# Putative aldehyde dehydrogenase (PA14_11810), Pseudomonas aeruginosa [A0A0H2ZFS1]

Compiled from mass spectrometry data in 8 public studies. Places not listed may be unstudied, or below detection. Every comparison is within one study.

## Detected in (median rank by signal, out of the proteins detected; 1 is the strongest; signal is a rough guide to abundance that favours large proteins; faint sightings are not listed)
• cultured cells; no. 220 of 2600 (7 studies, 58 to 2000)
• pellicle biofilm; no. 530 of 1800 (1 study)

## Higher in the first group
• Pseudomonas aeruginosa UCBPP-PA14 cells in MOPS minimal medium; transition to carbon starvation (immediately after switch) vs 48 h nitrogen starvation: 2.2x (n=4)
• Pseudomonas aeruginosa UCBPP-PA14 cells in MOPS minimal medium; 24 h carbon starvation (after nitrogen starvation) vs 48 h nitrogen starvation: 3.4x (n=4)
• Pseudomonas aeruginosa PA14 liquid cultures; 10 h vs 1 h of growth: 1.6x (n=4)

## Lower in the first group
• Pseudomonas aeruginosa PA14 cells grown in metal-replete chemically defined medium; 10 µM calprotectin vs untreated: 1.8x (n=5)
• Pseudomonas aeruginosa PA14 liquid cultures; 3 h vs 1 h of growth: 1.9x (n=4)